PA3398 Probable transcriptional regulator, Pseudomonas aeruginosa

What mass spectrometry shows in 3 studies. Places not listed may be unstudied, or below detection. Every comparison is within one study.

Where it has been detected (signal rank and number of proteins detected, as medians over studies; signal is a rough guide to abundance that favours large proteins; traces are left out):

cultured cells (Pseudomonas aeruginosa with Pseudomonas phage WCHPA-P1) [no. 2200 of 3400 (1 study)]
cultured cells [no. 2800 of 4100 (1 study)]

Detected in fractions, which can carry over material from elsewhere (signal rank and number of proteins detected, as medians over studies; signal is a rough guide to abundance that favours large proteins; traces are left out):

cultured cells, extracellular vesicles [no. 220 of 1800 (1 study)]